== Gallus gallus RWDD4, RWD domain-containing protein ==

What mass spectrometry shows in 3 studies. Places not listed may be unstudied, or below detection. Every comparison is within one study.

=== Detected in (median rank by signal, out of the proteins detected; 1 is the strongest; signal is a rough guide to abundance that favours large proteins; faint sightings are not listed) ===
* midbrain [no. 2400 of 5800 (1 study)]
* liver [no. 3400 of 5300 (1 study)]
* chondrogenic micromass culture [no. 3900 of 5900 (1 study)]

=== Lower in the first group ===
* day 6 vs day 1 of chondrogenic culture [chondrogenic micromass cultures from chicken embryonic limb bud chondroprogenitor cells]: 2-fold (n=3)